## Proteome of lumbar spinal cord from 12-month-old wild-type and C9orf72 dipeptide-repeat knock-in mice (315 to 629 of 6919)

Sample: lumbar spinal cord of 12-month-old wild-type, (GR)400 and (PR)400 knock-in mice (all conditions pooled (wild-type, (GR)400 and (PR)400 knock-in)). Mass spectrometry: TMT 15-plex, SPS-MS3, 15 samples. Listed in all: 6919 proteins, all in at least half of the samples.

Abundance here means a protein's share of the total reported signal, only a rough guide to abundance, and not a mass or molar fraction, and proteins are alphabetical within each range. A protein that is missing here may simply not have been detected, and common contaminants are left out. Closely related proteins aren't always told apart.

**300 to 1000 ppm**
symbol,name
Aars1,"Alanine--tRNA ligase, cytoplasmic"
Acaa2,"3-ketoacyl-CoA thiolase, mitochondrial"
Acadl,"Long-chain specific acyl-CoA dehydrogenase, mitochondrial"
Aco1,Cytoplasmic aconitate hydratase
Acot13,Acyl-coenzyme A thioesterase 13
Acsbg1,Long-chain-fatty-acid--CoA ligase ACSBG1
Acsf2,"Medium-chain acyl-CoA ligase ACSF2, mitochondrial"
Actn4,Alpha-actinin-4
Actr3,Actin-related protein 3
Adam22,Disintegrin and metalloproteinase domain-containing protein 22
Adam23,Disintegrin and metalloproteinase domain-containing protein 23
Add1,Alpha-adducin
Adh5,Alcohol dehydrogenase class-3
Adk,Adenosine kinase
Adss1,Adenylosuccinate synthetase isozyme 1
Adss2,Adenylosuccinate synthetase isozyme 2
Aifm1,"Apoptosis-inducing factor 1, mitochondrial"
Ak1,Adenylate kinase isoenzyme 1
Akap12,A-kinase anchor protein 12
Akr1a1,Aldo-keto reductase family 1 member A1
Akr1b1,Aldo-keto reductase family 1 member B1
Aldh6a1,"Methylmalonate-semialdehyde/malonate-semialdehyde dehydrogenase [acylating], mitochondrial"
Aldh7a1,Alpha-aminoadipic semialdehyde dehydrogenase
Aldh9a1,4-trimethylaminobutyraldehyde dehydrogenase
Amph,Amphiphysin
Ank3,Ankyrin-3
Ap1b1,AP-1 complex subunit beta-1
Ap3b2,AP-3 complex subunit beta-2
Atic,Bifunctional purine biosynthesis protein ATIC
Atp1b3,Sodium/potassium-transporting ATPase subunit beta-3
Atp5me,"ATP synthase F(0) complex subunit e, mitochondrial"
Atp5po,"ATP synthase peripheral stalk subunit OSCP, mitochondrial"
Atp6v0d1,V-type proton ATPase subunit d 1
Atp6v1c1,V-type proton ATPase subunit C 1
Atp6v1d,V-type proton ATPase subunit D
Basp1,Brain acid soluble protein 1
Bcat1,"Branched-chain-amino-acid aminotransferase, cytosolic"
Bdh1,"D-beta-hydroxybutyrate dehydrogenase, mitochondrial"
Blmh,Bleomycin hydrolase
Bphl,Serine hydrolase BPHL
Bpnt1,"3'(2'),5'-bisphosphate nucleotidase 1"
Cacna2d1,Voltage-dependent calcium channel subunit alpha-2/delta-1
Calr,Calreticulin
Camk2g,Calcium/calmodulin-dependent protein kinase type II subunit gamma
Canx,Calnexin
Capn2,Calpain-2 catalytic subunit
Capza2,F-actin-capping protein subunit alpha-2
Caskin1,Caskin-1
Cct6a,T-complex protein 1 subunit zeta
Cct7,T-complex protein 1 subunit eta
Cend1,Cell cycle exit and neuronal differentiation protein 1
Chchd3,MICOS complex subunit Mic19
Cisd1,CDGSH iron-sulfur domain-containing protein 1
Ckap5,Cytoskeleton-associated protein 5
Clasp2,CLIP-associating protein 2
Cldn11,Claudin-11
Clip2,CAP-Gly domain-containing linker protein 2
Clta,Clathrin light chain A
Cndp2,Cytosolic non-specific dipeptidase
Cntn2,Contactin-2
Cntnap2,Contactin-associated protein-like 2
Col6a1,Collagen alpha-1(VI) chain
Cops4,COP9 signalosome complex subunit 4
Coro1c,Coronin-1C
Crmp1,Dihydropyrimidinase-related protein 1
Cryab,Alpha-crystallin B chain
Csrp1,Cysteine and glycine-rich protein 1
Cst3,Cystatin-C
Ctsd,Cathepsin D
Cttn,Src substrate cortactin
Cul3,Cullin-3
Cyc1,"Cytochrome c1, heme protein, mitochondrial"
Cyfip2,Cytoplasmic FMR1-interacting protein 2
Cyrib,CYFIP-related Rac1 interactor B
Dars1,"Aspartate--tRNA ligase, cytoplasmic"
Dcn,Decorin
Dctn2,Dynactin subunit 2
Ddah2,Putative hydrolase DDAH2
Ddb1,DNA damage-binding protein 1
Ddx10,Probable ATP-dependent RNA helicase DDX10
Dhx9,ATP-dependent RNA helicase A
Dlg2,Disks large homolog 2
Dynll2,"Dynein light chain 2, cytoplasmic"
Eci1,"Enoyl-CoA delta isomerase 1, mitochondrial"
Eea1,Early endosome antigen 1
Efhd2,EF-hand domain-containing protein D2
Eif4a2,Eukaryotic initiation factor 4A-II
Eml1,Echinoderm microtubule-associated protein-like 1
Endod1,Endonuclease domain-containing 1 protein
Epb41l1,Band 4.1-like protein 1
Eprs1,Bifunctional glutamate/proline--tRNA ligase
Etfb,Electron transfer flavoprotein subunit beta
Etfdh,"Electron transfer flavoprotein-ubiquinone oxidoreductase, mitochondrial"
Fabp5,Fatty acid-binding protein 5
Fah,Fumarylacetoacetase
Fdps,Farnesyl pyrophosphate synthase
Flnc,Filamin-C
Flot1,Flotillin-1
Flot2,Flotillin-2
G6pdx,Glucose-6-phosphate 1-dehydrogenase X
Gap43,Neuromodulin
Gart,Trifunctional purine biosynthetic protein adenosine-3
Gatd3,"Glutamine amidotransferase-like class 1 domain-containing protein 3, mitochondrial"
Gdi2,Rab GDP dissociation inhibitor beta
Glrx,Glutaredoxin-1
Glrx3,Glutaredoxin-3
Gls,"Glutaminase kidney isoform, mitochondrial"
Gltp,Glycolipid transfer protein
Gna13,Guanine nucleotide-binding protein subunit alpha-13
Gnaq,Guanine nucleotide-binding protein G(q) subunit alpha
Gsn,Gelsolin
H1-2,Histone H1.2
H2bu2/H2bc26,H2B.U histone 2
Hapln1,Hyaluronan and proteoglycan link protein 1
Hapln2,Hyaluronan and proteoglycan link protein 2
Hapln4,Hyaluronan and proteoglycan link protein 4
Hars1,"Histidine--tRNA ligase, cytoplasmic"
Hibadh,"3-hydroxyisobutyrate dehydrogenase, mitochondrial"
Hint1,Adenosine 5'-monophosphoramidase HINT1
Hnrnpa0,Heterogeneous nuclear ribonucleoprotein A0
Hnrnpd,Heterogeneous nuclear ribonucleoprotein D0
Hnrnpm,Heterogeneous nuclear ribonucleoprotein M
Hnrnpu,Heterogeneous nuclear ribonucleoprotein U
Hp1bp3,Heterochromatin protein 1-binding protein 3
Hras,GTPase HRas
Hsp90b1,Endoplasmin
Hspa5,Endoplasmic reticulum chaperone BiP
Hspb1,Heat shock protein beta-1
Hspg2,Basement membrane-specific heparan sulfate proteoglycan core protein
Hycc2,Hyccin 2
Idh3g,"Isocitrate dehydrogenase [NAD] subunit gamma 1, mitochondrial"
Impa1,Inositol monophosphatase 1
Itsn1,Intersectin-1
Ivd,"Isovaleryl-CoA dehydrogenase, mitochondrial"
Kcna1,Potassium voltage-gated channel subfamily A member 1
Kcna2,Potassium voltage-gated channel subfamily A member 2
Kcnab2,Voltage-gated potassium channel subunit beta-2
Kcnj10,ATP-sensitive inward rectifier potassium channel 10
Kif1a,Kinesin-like protein KIF1A
Klc2,Kinesin light chain 2
Ktn1,Kinectin
Lamb2,Laminin subunit beta-2
Lamc1,Laminin subunit gamma-1
Ldha,L-lactate dehydrogenase A chain
Letm1,Mitochondrial proton/calcium exchanger protein
Lgi3,Leucine-rich repeat LGI family member 3
Lmnb1,Lamin-B1
Lmnb2,Lamin-B2
Lonp1,"Lon protease homolog, mitochondrial"
Lrpprc,"Leucine-rich PPR motif-containing protein, mitochondrial"
Lrrc57,Leucine-rich repeat-containing protein 57
Lsamp,Limbic system-associated membrane protein
Mag,Myelin-associated glycoprotein
Map2k1,Dual specificity mitogen-activated protein kinase kinase 1
Map2k4,Dual specificity mitogen-activated protein kinase kinase 4
Map7d2,MAP7 domain-containing protein 2
Mapk3,Mitogen-activated protein kinase 3
Mapre3,Microtubule-associated protein RP/EB family member 3
Mapt,Microtubule-associated protein tau
Me1,NADP-dependent malic enzyme
Mecp2,Methyl-CpG-binding protein 2
Mtarc2,Mitochondrial amidoxime reducing component 2
Mthfd1,"C-1-tetrahydrofolate synthase, cytoplasmic"
Myo18a,Unconventional myosin-XVIIIa
Nap1l4,Nucleosome assembly protein 1-like 4
Napa,Alpha-soluble NSF attachment protein
Napg,Gamma-soluble NSF attachment protein
Nars1,"Asparagine--tRNA ligase, cytoplasmic"
Nckap1,Nck-associated protein 1
Ndrg1,Protein NDRG1
Ndufa13,NADH dehydrogenase [ubiquinone] 1 alpha subcomplex subunit 13
Ndufa4,Cytochrome c oxidase subunit NDUFA4
Ndufa8,NADH dehydrogenase [ubiquinone] 1 alpha subcomplex subunit 8
Ndufs3,"NADH dehydrogenase [ubiquinone] iron-sulfur protein 3, mitochondrial"
Nherf1,Na(+)/H(+) exchange regulatory cofactor NHE-RF1
Nid1,Nidogen-1
Nme1,Nucleoside diphosphate kinase A
Nova1,RNA-binding protein Nova-1
Npm1,Nucleophosmin
Ntm,Neurotrimin
Ola1,Obg-like ATPase 1
Omg,Oligodendrocyte-myelin glycoprotein
Oxr1,Oxidation resistance protein 1
Pabpc1,Polyadenylate-binding protein 1
Padi2,Protein-arginine deiminase type-2
Paics,Bifunctional phosphoribosylaminoimidazole carboxylase/phosphoribosylaminoimidazole succinocarboxamide synthetase
Pals2,Protein PALS2
Park7,Parkinson disease protein 7 homolog
Pcbp1,Poly(rC)-binding protein 1
Pcmt1,Protein-L-isoaspartate(D-aspartate) O-methyltransferase
Pdcd6ip,Programmed cell death 6-interacting protein
Pdia4,Protein disulfide-isomerase A4
Pdxk,Pyridoxal kinase
Pfn2,Profilin-2
Pgp,Glycerol-3-phosphate phosphatase
Phb2,Prohibitin-2
Phyhipl,Phytanoyl-CoA hydroxylase-interacting protein-like
Pitpna,Phosphatidylinositol transfer protein alpha isoform
Plcl1,Inactive phospholipase C-like protein 1
Plpbp,Pyridoxal phosphate homeostasis protein
Pls3,Plastin-3
Ppa2,"Inorganic pyrophosphatase 2, mitochondrial"
Ppib,Peptidyl-prolyl cis-trans isomerase B
Ppp1cb,Serine/threonine-protein phosphatase PP1-beta catalytic subunit
Ppp3ca,Protein phosphatase 3 catalytic subunit alpha
Prdx3,"Thioredoxin-dependent peroxide reductase, mitochondrial"
Prkaca,cAMP-dependent protein kinase catalytic subunit alpha
Prkcb,Protein kinase C beta type
Prxl2a,Peroxiredoxin-like 2A
Psap,Prosaposin
Psma3,Proteasome subunit alpha type-3
Psma5,Proteasome subunit alpha type-5
Psma6,Proteasome subunit alpha type-6
Psma7,Proteasome subunit alpha type-7
Psmc3,26S proteasome regulatory subunit 6A
Psmc5,26S proteasome regulatory subunit 8
Ptpa,Serine/threonine-protein phosphatase 2A activator
Ptpn11,Tyrosine-protein phosphatase non-receptor type 11
Pura,Transcriptional activator protein Pur-alpha
Pvalb,Parvalbumin alpha
Pzp,Pregnancy zone protein
Rab1b,Ras-related protein Rab-1B
Rab5b,Ras-related protein Rab-5B
Rab7a,Ras-related protein Rab-7a
Rala,Ras-related protein Ral-A
Rap1gds1,Rap1 GTPase-GDP dissociation stimulator 1
Rars1,"Arginine--tRNA ligase, cytoplasmic"
Rhoa,Transforming protein RhoA
Rnh1,Ribonuclease inhibitor
Rock2,Rho-associated protein kinase 2
Rph3a,Rabphilin-3A
Rpl10a,Large ribosomal subunit protein uL1
Rpl23,Large ribosomal subunit protein uL14
Rpl24,Large ribosomal subunit protein eL24
Rpl4,Large ribosomal subunit protein uL4
Rplp0,Large ribosomal subunit protein uL10
Rps18,Small ribosomal subunit protein uS13
Rps3a,Small ribosomal subunit protein eS1
Rps6,Small ribosomal subunit protein eS6
Rpsa,Small ribosomal subunit protein uS2
Rrbp1,Ribosome-binding protein 1
Rtn1,Reticulon-1
Rtn3,Reticulon-3
Rtn4,Reticulon-4
Rufy3,Protein RUFY3
Sacm1l,Phosphatidylinositol-3-phosphatase SAC1
Sacs,Sacsin
Sars1,"Serine--tRNA ligase, cytoplasmic"
Sec31a,Protein transport protein Sec31A
Septin2,Septin-2
Septin4,Septin-4
Septin8,Septin-8
Serpinb1b,Leukocyte elastase inhibitor B
Sfxn5,Sideroflexin-5
Sgip1,SH3-containing GRB2-like protein 3-interacting protein 1
Slc25a11,Mitochondrial 2-oxoglutarate/malate carrier protein
Slc2a1,"Solute carrier family 2, facilitated glucose transporter member 1"
Slc32a1,Vesicular inhibitory amino acid transporter
Slc44a1,Choline transporter-like protein 1
Slc6a5,Sodium- and chloride-dependent glycine transporter 2
Snap47,Synaptosomal-associated protein 47
Sncb,Beta-synuclein
Snph,Syntaphilin
Sord,Sorbitol dehydrogenase
Sptb,"Spectrin beta chain, erythrocytic"
Stk39,STE20/SPS1-related proline-alanine-rich protein kinase
Stmn1,Stathmin
Synm,Synemin
Syp,Synaptophysin
Tcp1,T-complex protein 1 subunit alpha
Timm13,Mitochondrial import inner membrane translocase subunit Tim13
Tjp2,Tight junction protein 2
Tom1l2,TOM1-like protein 2
Tpp2,Tripeptidyl-peptidase 2
Tst,Thiosulfate sulfurtransferase
Tuba4a,Tubulin alpha-4A chain
Txnrd1,"Thioredoxin reductase 1, cytoplasmic"
Ube2m,NEDD8-conjugating enzyme Ubc12
Ube2o,(E3-independent) E2 ubiquitin-conjugating enzyme UBE2O
Ube2v1,Ubiquitin-conjugating enzyme E2 variant 1
Uqcrb,Cytochrome b-c1 complex subunit 7
Uqcrfs1,"Cytochrome b-c1 complex subunit Rieske, mitochondrial"
Uqcrh,"Cytochrome b-c1 complex subunit 6, mitochondrial"
Usp9x,Ubiquitin carboxyl-terminal hydrolase 9X
Vapa,Vesicle-associated membrane protein-associated protein A
Vapb,Vesicle-associated membrane protein-associated protein B
Vat1l,Synaptic vesicle membrane protein VAT-1 homolog-like
Vcan,Versican core protein
Wdr1,WD repeat-containing protein 1
Wdr7,WD repeat-containing protein 7
Yars1,"Tyrosine--tRNA ligase, cytoplasmic"
Ywhaq,14-3-3 protein theta

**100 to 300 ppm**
gene,protein name
Acadm,"Medium-chain specific acyl-CoA dehydrogenase, mitochondrial"
Add3,Gamma-adducin
Ass1,Argininosuccinate synthase
Atp6v0a1,V-type proton ATPase 116 kDa subunit a 1
Col12a1,Collagen alpha-1(XII) chain
Cpne6,Copine-6
Eif5a,Eukaryotic translation initiation factor 5A-1
Fth1,Ferritin heavy chain
Gnas,Guanine nucleotide-binding protein G(s) subunit alpha isoforms short
Iqsec1,IQ motif and SEC7 domain-containing protein 1
Jakmip1,Janus kinase and microtubule-interacting protein 1
Kif2a,Kinesin-like protein KIF2A
Kif5b,Kinesin-1 heavy chain
Lamb1,Laminin subunit beta-1
Nebl,LIM zinc-binding domain-containing Nebulette
Pdcd5,Programmed cell death protein 5
Prepl,Prolyl endopeptidase-like
Prkar2a,cAMP-dependent protein kinase type II-alpha regulatory subunit
Rab2a,Ras-related protein Rab-2A
Rps3,Small ribosomal subunit protein uS3
Snd1,Staphylococcal nuclease domain-containing protein 1
Snx6,Sorting nexin-6
Ugp2,UTP--glucose-1-phosphate uridylyltransferase